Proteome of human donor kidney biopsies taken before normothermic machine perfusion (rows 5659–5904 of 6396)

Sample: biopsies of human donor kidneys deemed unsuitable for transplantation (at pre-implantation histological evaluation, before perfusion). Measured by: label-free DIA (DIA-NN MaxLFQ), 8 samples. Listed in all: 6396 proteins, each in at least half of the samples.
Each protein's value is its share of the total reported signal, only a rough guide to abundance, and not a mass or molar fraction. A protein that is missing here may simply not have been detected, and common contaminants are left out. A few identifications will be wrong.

5659. GPR107 (Protein GPR107) [Q5VW38]  7.8 ppm
5660. RINT1 (RAD50-interacting protein 1) [Q6NUQ1]  7.8 ppm
5661. CWC15 (Spliceosome-associated protein CWC15 homolog) [Q9P013]  7.8 ppm
5662. LDLRAP1 (Low density lipoprotein receptor adapter protein 1) [Q5SW96]  7.8 ppm
5663. PDE5A (cGMP-specific 3',5'-cyclic phosphodiesterase) [O76074]  7.7 ppm, seen in 7 of 8
5664. OSBPL3 (Oxysterol-binding protein-related protein 3) [Q9H4L5]  7.7 ppm
5665. GRSF1 (G-rich sequence factor 1) [Q12849]  7.7 ppm
5666. TAF5 (Transcription initiation factor TFIID subunit 5) [Q15542]  7.7 ppm
5667. SYTL4 (Synaptotagmin-like protein 4) [Q96C24]  7.7 ppm
5668. TCAIM (T-cell activation inhibitor, mitochondrial) [Q8N3R3]  7.7 ppm
5669. NGFR (Tumor necrosis factor receptor superfamily member 16) [P08138]  7.7 ppm, seen in 7 of 8
5670. PTDSS1 (Phosphatidylserine synthase 1) [P48651]  7.7 ppm, seen in 7 of 8
5671. MFSD4A (Major facilitator superfamily domain-containing protein 4A) [Q8N468]  7.6 ppm
5672. BOLA1 (BolA-like protein 1) [Q9Y3E2]  7.6 ppm
5673. CPSF4 (Cleavage and polyadenylation specificity factor subunit 4) [O95639]  7.6 ppm
5674. PPP1R8 (Nuclear inhibitor of protein phosphatase 1) [Q12972]  7.6 ppm
5675. NDEL1 (Nuclear distribution protein nudE-like 1) [Q9GZM8]  7.6 ppm
5676. CCDC85C (Coiled-coil domain-containing protein 85C) [A6NKD9]  7.6 ppm
5677. RPF2 (Ribosome production factor 2 homolog) [Q9H7B2]  7.6 ppm
5678. MEAK7 (MTOR-associated protein MEAK7) [Q6P9B6]  7.6 ppm, seen in 4 of 8
5679. SLC9A1 (Sodium/hydrogen exchanger 1) [P19634]  7.6 ppm
5680. TRMT2A (tRNA (uracil-5-)-methyltransferase homolog A) [Q8IZ69]  7.6 ppm
5681. IRF2BPL (Probable E3 ubiquitin-protein ligase IRF2BPL) [Q9H1B7]  7.6 ppm, seen in 6 of 8
5682. ANAPC10 (Anaphase-promoting complex subunit 10) [Q9UM13]  7.6 ppm
5683. SCARF2 (Scavenger receptor class F member 2) [Q96GP6]  7.6 ppm
5684. PLCB2 (1-phosphatidylinositol 4,5-bisphosphate phosphodiesterase beta-2) [Q00722]  7.5 ppm, seen in 5 of 8
5685. PICK1 (PRKCA-binding protein) [Q9NRD5]  7.5 ppm
5686. STK25 (Serine/threonine-protein kinase 25) [O00506]  7.5 ppm
5687. SLC12A9 (Solute carrier family 12 member 9) [Q9BXP2]  7.5 ppm, seen in 7 of 8
5688. RAPGEF2 (Rap guanine nucleotide exchange factor 2) [Q9Y4G8]  7.5 ppm
5689. PYROXD2 (Pyridine nucleotide-disulfide oxidoreductase domain-containing protein 2) [Q8N2H3]  7.5 ppm, seen in 5 of 8
5690. NRDE2 (Nuclear exosome regulator NRDE2) [Q9H7Z3]  7.5 ppm
5691. DHX35 (Probable ATP-dependent RNA helicase DHX35) [Q9H5Z1]  7.5 ppm
5692. TEK (Angiopoietin-1 receptor) [Q02763]  7.5 ppm
5693. ANKHD1 (Ankyrin repeat and KH domain-containing protein 1) [Q8IWZ3]  7.5 ppm
5694. ITGA11 (Integrin alpha-11) [Q9UKX5]  7.5 ppm
5695. RFX1 (MHC class II regulatory factor RFX1) [P22670]  7.5 ppm
5696. FAM135A (Protein FAM135A) [Q9P2D6]  7.5 ppm
5697. CYTH4 (Cytohesin-4) [Q9UIA0]  7.4 ppm, seen in 7 of 8
5698. HABP2 (Factor VII-activating protease) [Q14520]  7.4 ppm
5699. MGRN1 (E3 ubiquitin-protein ligase MGRN1) [O60291]  7.4 ppm
5700. TENT4B (Terminal nucleotidyltransferase 4B) [Q8NDF8]  7.4 ppm
5701. CFAP410 (Cilia- and flagella-associated protein 410) [O43822]  7.4 ppm
5702. PCYOX1L (Prenylcysteine oxidase 1-like) [Q8NBM8]  7.4 ppm
5703. RILPL1 (RILP-like protein 1) [Q5EBL4]  7.4 ppm
5704. TAOK2 (Serine/threonine-protein kinase TAO2) [Q9UL54]  7.4 ppm
5705. FAR1 (Fatty acyl-CoA reductase 1) [Q8WVX9]  7.4 ppm
5706. PFKFB3 (6-phosphofructo-2-kinase/fructose-2,6-bisphosphatase 3) [Q16875]  7.4 ppm
5707. VAMP3 (Vesicle-associated membrane protein 3) [Q15836]  7.4 ppm, seen in 7 of 8
5708. CETN3 (Centrin-3) [O15182]  7.4 ppm
5709. PCDH10 (Protocadherin-10) [Q9P2E7]  7.4 ppm
5710. GTF2F1 (General transcription factor IIF subunit 1) [P35269]  7.4 ppm
5711. PDK4 ([Pyruvate dehydrogenase (acetyl-transferring)] kinase isozyme 4, mitochondrial) [Q16654]  7.4 ppm, seen in 5 of 8
5712. CDK17 (Cyclin-dependent kinase 17) [Q00537]  7.4 ppm
5713. PWP1 (Periodic tryptophan protein 1 homolog) [Q13610]  7.4 ppm
5714. AAAS (Aladin) [Q9NRG9]  7.3 ppm
5715. KDM5A (Lysine-specific demethylase 5A) [P29375]  7.3 ppm
5716. TMEM231 (Transmembrane protein 231) [Q9H6L2]  7.3 ppm
5717. VPS54 (Vacuolar protein sorting-associated protein 54) [Q9P1Q0]  7.3 ppm
5718. ZNF446 (Zinc finger protein 446) [Q9NWS9]  7.3 ppm
5719. SLC12A4 (Solute carrier family 12 member 4) [Q9UP95]  7.3 ppm, seen in 7 of 8
5720. NRP2 (Neuropilin-2) [O60462]  7.3 ppm
5721. MED25 (Mediator of RNA polymerase II transcription subunit 25) [Q71SY5]  7.3 ppm
5722. SPRYD7 (SPRY domain-containing protein 7) [Q5W111]  7.3 ppm
5723. DUS3L (tRNA-dihydrouridine(47) synthase [NAD(P)(+)]-like) [Q96G46]  7.3 ppm
5724. KLHL11 (Kelch-like protein 11) [Q9NVR0]  7.3 ppm, seen in 7 of 8
5725. PROS1 (Vitamin K-dependent protein S) [P07225]  7.2 ppm
5726. CASC3 (Protein CASC3) [O15234]  7.2 ppm
5727. DHX58 (ATP-dependent RNA helicase DHX58) [Q96C10]  7.2 ppm, seen in 7 of 8
5728. DNAJA4 (DnaJ homolog subfamily A member 4) [Q8WW22]  7.2 ppm
5729. BRD3 (Bromodomain-containing protein 3) [Q15059]  7.2 ppm
5730. CSTF2 (Cleavage stimulation factor subunit 2) [P33240]  7.2 ppm
5731. ITGAX (Integrin alpha-X) [P20702]  7.2 ppm
5732. UXT (Protein UXT) [Q9UBK9]  7.2 ppm
5733. TNK1 (Non-receptor tyrosine-protein kinase TNK1) [Q13470]  7.2 ppm
5734. ESRP2 (Epithelial splicing regulatory protein 2) [Q9H6T0]  7.2 ppm
5735. DDX31 (ATP-dependent DNA helicase DDX31) [Q9H8H2]  7.2 ppm
5736. RNLS (Renalase) [Q5VYX0]  7.2 ppm, seen in 5 of 8
5737. LY75 (Lymphocyte antigen 75) [O60449]  7.2 ppm, seen in 7 of 8
5738. BRD1 (Bromodomain-containing protein 1) [O95696]  7.2 ppm
5739. INO80 (Chromatin-remodeling ATPase INO80) [Q9ULG1]  7.2 ppm
5740. GEMIN6 (Gem-associated protein 6) [Q8WXD5]  7.2 ppm
5741. SELENOH (Selenoprotein H) [Q8IZQ5]  7.1 ppm
5742. CTDP1 (RNA polymerase II subunit A C-terminal domain phosphatase) [Q9Y5B0]  7.1 ppm
5743. BRD2 (Bromodomain-containing protein 2) [P25440]  7.1 ppm
5744. WDR75 (WD repeat-containing protein 75) [Q8IWA0]  7.1 ppm
5745. CASP4 (Caspase-4) [P49662]  7.1 ppm
5746. SMTNL2 (Smoothelin-like protein 2) [Q2TAL5]  7.1 ppm, seen in 6 of 8
5747. RREB1 (Ras-responsive element-binding protein 1) [Q92766]  7.1 ppm
5748. ZC3H15 (Zinc finger CCCH domain-containing protein 15) [Q8WU90]  7.1 ppm
5749. APOL1 (Apolipoprotein L1) [O14791]  7.1 ppm
5750. POP7 (Ribonuclease P protein subunit p20) [O75817]  7 ppm
5751. TECPR2 (Tectonin beta-propeller repeat-containing protein 2) [O15040]  7 ppm
5752. EOGT (EGF domain-specific O-linked N-acetylglucosamine transferase) [Q5NDL2]  7 ppm
5753. ITIH3 (Inter-alpha-trypsin inhibitor heavy chain H3) [Q06033]  7 ppm, seen in 7 of 8
5754. HECA (Headcase protein homolog) [Q9UBI9]  7 ppm
5755. CYP4X1 (Cytochrome P450 4X1) [Q8N118]  7 ppm
5756. EPG5 (Ectopic P granules protein 5 homolog) [Q9HCE0]  7 ppm
5757. RBM27 (RNA-binding protein 27) [Q9P2N5]  7 ppm
5758. LRRC1 (Leucine-rich repeat-containing protein 1) [Q9BTT6]  7 ppm
5759. ELP6 (Elongator complex protein 6) [Q0PNE2]  7 ppm
5760. LMBRD2 (G-protein coupled receptor-associated protein LMBRD2) [Q68DH5]  7 ppm
5761. INTS12 (Integrator complex subunit 12) [Q96CB8]  7 ppm, seen in 6 of 8
5762. AJUBA (LIM domain-containing protein ajuba) [Q96IF1]  7 ppm
5763. PAK1IP1 (p21-activated protein kinase-interacting protein 1) [Q9NWT1]  7 ppm
5764. PON1 (Serum paraoxonase/arylesterase 1) [P27169]  7 ppm
5765. CRISPLD2 (Cysteine-rich secretory protein LCCL domain-containing 2) [Q9H0B8]  7 ppm
5766. FNBP4 (Formin-binding protein 4) [Q8N3X1]  7 ppm
5767. PHF10 (PHD finger protein 10) [Q8WUB8]  7 ppm
5768. BARGIN (Bargin) [Q6ZT62]  7 ppm
5769. RAB43 (Ras-related protein Rab-43) [Q86YS6]  7 ppm
5770. TGS1 (Trimethylguanosine synthase) [Q96RS0]  7 ppm, seen in 7 of 8
5771. ACBD6 (Acyl-CoA-binding domain-containing protein 6) [Q9BR61]  7 ppm
5772. SSR3 (Translocon-associated protein subunit gamma) [Q9UNL2]  6.9 ppm
5773. ACYP2 (Acylphosphatase-2) [P14621]  6.9 ppm
5774. TNFAIP8L2 (Tumor necrosis factor alpha-induced protein 8-like protein 2) [Q6P589]  6.9 ppm, seen in 7 of 8
5775. CEBPZ (CCAAT/enhancer-binding protein zeta) [Q03701]  6.9 ppm
5776. RASA3 (Ras GTPase-activating protein 3) [Q14644]  6.9 ppm
5777. RAB1B (Ras-related protein Rab-1B) [Q9H0U4]  6.9 ppm
5778. STK17B (Serine/threonine-protein kinase 17B) [O94768]  6.9 ppm, seen in 7 of 8
5779. GTF2H1 (General transcription factor IIH subunit 1) [P32780]  6.9 ppm
5780. MAP3K20 (Mitogen-activated protein kinase kinase kinase 20) [Q9NYL2]  6.9 ppm
5781. DNASE1L3 (Deoxyribonuclease gamma) [Q13609]  6.9 ppm
5782. PTRHD1 (Putative peptidyl-tRNA hydrolase PTRHD1) [Q6GMV3]  6.9 ppm
5783. LINC02872 (Uncharacterized protein encoded by LINC02872) [A2RU37]  6.9 ppm
5784. NCBP3 (Nuclear cap-binding protein subunit 3) [Q53F19]  6.9 ppm
5785. SDCBP2 (Syntenin-2) [Q9H190]  6.9 ppm, seen in 6 of 8
5786. PHF8 (Histone lysine demethylase PHF8) [Q9UPP1]  6.9 ppm
5787. TMEM184C (Transmembrane protein 184C) [Q9NVA4]  6.8 ppm
5788. CWH43 (PGAP2-interacting protein) [Q9H720]  6.8 ppm
5789. PAM (Peptidyl-glycine alpha-amidating monooxygenase) [P19021]  6.8 ppm
5790. VAT1L (Synaptic vesicle membrane protein VAT-1 homolog-like) [Q9HCJ6]  6.8 ppm
5791. USP12 (Ubiquitin carboxyl-terminal hydrolase 12) [O75317]  6.8 ppm
5792. MED4 (Mediator of RNA polymerase II transcription subunit 4) [Q9NPJ6]  6.8 ppm
5793. EMC7 (Endoplasmic reticulum membrane protein complex subunit 7) [Q9NPA0]  6.8 ppm
5794. LYST (Lysosomal-trafficking regulator) [Q99698]  6.8 ppm
5795. GJA1 (Gap junction alpha-1 protein) [P17302]  6.8 ppm
5796. MNAT1 (CDK-activating kinase assembly factor MAT1) [P51948]  6.8 ppm
5797. ABHD5 (1-acylglycerol-3-phosphate O-acyltransferase ABHD5) [Q8WTS1]  6.8 ppm
5798. WWP1 (NEDD4-like E3 ubiquitin-protein ligase WWP1) [Q9H0M0]  6.8 ppm
5799. IGFALS (Insulin-like growth factor-binding protein complex acid labile subunit) [P35858]  6.8 ppm
5800. ANKRD27 (Ankyrin repeat domain-containing protein 27) [Q96NW4]  6.8 ppm
5801. AP3M2 (AP-3 complex subunit mu-2) [P53677]  6.8 ppm, seen in 6 of 8
5802. PIK3R2 (Phosphatidylinositol 3-kinase regulatory subunit beta) [O00459]  6.8 ppm
5803. GCFC2 (Intron Large complex component GCFC2) [P16383]  6.8 ppm
5804. NKIRAS1 (NF-kappa-B inhibitor-interacting Ras-like protein 1) [Q9NYS0]  6.8 ppm
5805. KLKB1 (Plasma kallikrein) [P03952]  6.7 ppm, seen in 6 of 8
5806. S1PR2 (Sphingosine 1-phosphate receptor 2) [O95136]  6.7 ppm
5807. MFSD10 (Major facilitator superfamily domain-containing protein 10) [Q14728]  6.7 ppm
5808. ABTB2 (Ankyrin repeat and BTB/POZ domain-containing protein 2) [Q8N961]  6.7 ppm
5809. FLVCR2 (Choline/ethanolamine transporter FLVCR2) [Q9UPI3]  6.7 ppm
5810. IFT22 (Intraflagellar transport protein 22 homolog) [Q9H7X7]  6.7 ppm
5811. ZNF687 (Zinc finger protein 687) [Q8N1G0]  6.7 ppm
5812. TTI1 (TELO2-interacting protein 1 homolog) [O43156]  6.7 ppm
5813. MKLN1 (Muskelin) [Q9UL63]  6.7 ppm
5814. GSK3B (Glycogen synthase kinase-3 beta) [P49841]  6.7 ppm, seen in 7 of 8
5815. GPR108 (Protein GPR108) [Q9NPR9]  6.7 ppm
5816. MAP7D2 (MAP7 domain-containing protein 2) [Q96T17]  6.7 ppm
5817. CDYL (Chromodomain Y-like protein) [Q9Y232]  6.7 ppm
5818. JPT2 (Jupiter microtubule associated homolog 2) [Q9H910]  6.7 ppm
5819. MFHAS1 (Malignant fibrous histiocytoma-amplified sequence 1) [Q9Y4C4]  6.6 ppm
5820. CPXM2 (Inactive carboxypeptidase-like protein X2) [Q8N436]  6.6 ppm
5821. PCF11 (Pre-mRNA cleavage complex 2 protein Pcf11) [O94913]  6.6 ppm
5822. EED (Polycomb protein EED) [O75530]  6.6 ppm
5823. KMT2B (Histone-lysine N-methyltransferase 2B) [Q9UMN6]  6.6 ppm, seen in 5 of 8
5824. YRDC (Threonylcarbamoyl-AMP synthase) [Q86U90]  6.6 ppm, seen in 7 of 8
5825. DNPH1 (5-hydroxymethyl-dUMP N-hydrolase) [O43598]  6.6 ppm
5826. USP28 (Ubiquitin carboxyl-terminal hydrolase 28) [Q96RU2]  6.6 ppm
5827. PRKCH (Protein kinase C eta type) [P24723]  6.6 ppm
5828. SIK2 (Serine/threonine-protein kinase SIK2) [Q9H0K1]  6.6 ppm
5829. PIGN (GPI ethanolamine phosphate transferase 1) [O95427]  6.6 ppm, seen in 7 of 8
5830. NAIP (Baculoviral IAP repeat-containing protein 1) [Q13075]  6.6 ppm
5831. MBD1 (Methyl-CpG-binding domain protein 1) [Q9UIS9]  6.6 ppm
5832. METTL26 (Methyltransferase-like 26) [Q96S19]  6.6 ppm, seen in 4 of 8
5833. WIPF2 (WAS/WASL-interacting protein family member 2) [Q8TF74]  6.6 ppm, seen in 7 of 8
5834. PPP1R16B (Protein phosphatase 1 regulatory inhibitor subunit 16B) [Q96T49]  6.5 ppm
5835. WDR20 (WD repeat-containing protein 20) [Q8TBZ3]  6.5 ppm
5836. RCBTB1 (RCC1 and BTB domain-containing protein 1) [Q8NDN9]  6.5 ppm
5837. MAT1A (S-adenosylmethionine synthase isoform type-1) [Q00266]  6.5 ppm
5838. CD48 (CD48 antigen) [P09326]  6.5 ppm, seen in 6 of 8
5839. IPO8 (Importin-8) [O15397]  6.5 ppm
5840. GMIP (GEM-interacting protein) [Q9P107]  6.5 ppm
5841. CLCN6 (H(+)/Cl(-) exchange transporter 6) [P51797]  6.5 ppm
5842. SPTA1 (Spectrin alpha chain, erythrocytic 1) [P02549]  6.5 ppm
5843. TTYH3 (Protein tweety homolog 3) [Q9C0H2]  6.5 ppm
5844. UPP1 (Uridine phosphorylase 1) [Q16831]  6.5 ppm
5845. AP5S1 (AP-5 complex subunit sigma-1) [Q9NUS5]  6.5 ppm
5846. CCDC9 (Coiled-coil domain-containing protein 9) [Q9Y3X0]  6.5 ppm
5847. RAD17 (Cell cycle checkpoint protein RAD17) [O75943]  6.5 ppm
5848. GASK1B (Golgi-associated kinase 1B) [Q6UWH4]  6.5 ppm
5849. EP400 (E1A-binding protein p400) [Q96L91]  6.5 ppm
5850. GRAMD4 (GRAM domain-containing protein 4) [Q6IC98]  6.5 ppm
5851. CDK5RAP1 (Mitochondrial tRNA methylthiotransferase CDK5RAP1) [Q96SZ6]  6.4 ppm
5852. DBH (Dopamine beta-hydroxylase) [P09172]  6.4 ppm
5853. OSCP1 (Protein OSCP1) [Q8WVF1]  6.4 ppm, seen in 7 of 8
5854. IGHV5-51 (Immunoglobulin heavy variable 5-51) [A0A0C4DH38]  6.4 ppm, seen in 4 of 8
5855. OAS1 (2'-5'-oligoadenylate synthase 1) [P00973]  6.4 ppm, seen in 7 of 8
5856. NANP (N-acylneuraminate-9-phosphatase) [Q8TBE9]  6.3 ppm, seen in 6 of 8
5857. SNX14 (Sorting nexin-14) [Q9Y5W7]  6.3 ppm
5858. MPP2 (MAGUK p55 subfamily member 2) [Q14168]  6.3 ppm, seen in 7 of 8
5859. ANKRD2 (Ankyrin repeat domain-containing protein 2) [Q9GZV1]  6.3 ppm
5860. ANKS3 (Ankyrin repeat and SAM domain-containing protein 3) [Q6ZW76]  6.3 ppm
5861. KCTD10 (BTB/POZ domain-containing adapter for CUL3-mediated RhoA degradation protein 3) [Q9H3F6]  6.3 ppm, seen in 7 of 8
5862. UBR5 (E3 ubiquitin-protein ligase UBR5) [O95071]  6.3 ppm
5863. ST14 (Suppressor of tumorigenicity 14 protein) [Q9Y5Y6]  6.3 ppm
5864. AP4B1 (AP-4 complex subunit beta-1) [Q9Y6B7]  6.3 ppm
5865. C1orf43 (Protein C1orf43) [Q9BWL3]  6.3 ppm
5866. FILIP1 (Filamin-A-interacting protein 1) [Q7Z7B0]  6.2 ppm
5867. JUNB (Transcription factor JunB) [P17275]  6.2 ppm
5868. EDNRB (Endothelin receptor type B) [P24530]  6.2 ppm
5869. MED27 (Mediator of RNA polymerase II transcription subunit 27) [Q6P2C8]  6.2 ppm
5870. ABTB3 (Ankyrin repeat- and BTB/POZ domain-containing protein 3) [A6QL63]  6.2 ppm
5871. STARD13 (StAR-related lipid transfer protein 13) [Q9Y3M8]  6.2 ppm, seen in 7 of 8
5872. ALAS1 (5-aminolevulinate synthase, non-specific, mitochondrial) [P13196]  6.2 ppm, seen in 7 of 8
5873. F7 (Coagulation factor VII) [P08709]  6.2 ppm, seen in 7 of 8
5874. TMEM208 (Transmembrane protein 208) [Q9BTX3]  6.2 ppm, seen in 7 of 8
5875. HMGN5 (High mobility group nucleosome-binding domain-containing protein 5) [P82970]  6.2 ppm
5876. RELB (Transcription factor RelB) [Q01201]  6.2 ppm
5877. ANTXR1 (Anthrax toxin receptor 1) [Q9H6X2]  6.2 ppm
5878. SLC5A6 (Sodium-dependent multivitamin transporter) [Q9Y289]  6.2 ppm
5879. HELZ2 (3'-5' exoribonuclease HELZ2) [Q9BYK8]  6.2 ppm
5880. PNO1 (RNA-binding protein PNO1) [Q9NRX1]  6.2 ppm
5881. CHKA (Choline kinase alpha) [P35790]  6.2 ppm
5882. TRPM7 (Transient receptor potential cation channel subfamily M member 7) [Q96QT4]  6.1 ppm
5883. CDV3 (Protein CDV3 homolog) [Q9UKY7]  6.1 ppm
5884. ABLIM2 (Actin-binding LIM protein 2) [Q6H8Q1]  6.1 ppm
5885. TCEAL3 (Transcription elongation factor A protein-like 3) [Q969E4]  6.1 ppm
5886. PSME4 (Proteasome activator complex subunit 4) [Q14997]  6.1 ppm
5887. MCM3AP (Germinal-center associated nuclear protein) [O60318]  6.1 ppm
5888. FAM76A (Protein FAM76A) [Q8TAV0]  6.1 ppm
5889. CAMSAP3 (Calmodulin-regulated spectrin-associated protein 3) [Q9P1Y5]  6.1 ppm
5890. GLMN (Glomulin) [Q92990]  6.1 ppm
5891. SMAD2 (Mothers against decapentaplegic homolog 2) [Q15796]  6.1 ppm
5892. LYRM4 (LYR motif-containing protein 4) [Q9HD34]  6.1 ppm, seen in 7 of 8
5893. ZC3H13 (Zinc finger CCCH domain-containing protein 13) [Q5T200]  6.1 ppm
5894. ARNT (Aryl hydrocarbon receptor nuclear translocator) [P27540]  6.1 ppm
5895. EPS8L1 (Epidermal growth factor receptor kinase substrate 8-like protein 1) [Q8TE68]  6.1 ppm
5896. RBM19 (Probable RNA-binding protein 19) [Q9Y4C8]  6.1 ppm
5897. BCL2L1 (Bcl-2-like protein 1) [Q07817]  6 ppm, seen in 7 of 8
5898. TP53BP2 (Apoptosis-stimulating of p53 protein 2) [Q13625]  6 ppm
5899. KIAA1210 (Acrosomal protein KIAA1210) [Q9ULL0]  6 ppm, seen in 7 of 8
5900. ANKRD13D (Ankyrin repeat domain-containing protein 13D) [Q6ZTN6]  6 ppm
5901. ENPP5 (Ectonucleotide pyrophosphatase/phosphodiesterase family member 5) [Q9UJA9]  6 ppm, seen in 7 of 8
5902. DDHD2 (Triacylglycerol hydrolase DDHD2) [O94830]  6 ppm
5903. CWF19L2 (CWF19-like protein 2) [Q2TBE0]  6 ppm
5904. ARRB2 (Beta-arrestin-2) [P32121]  6 ppm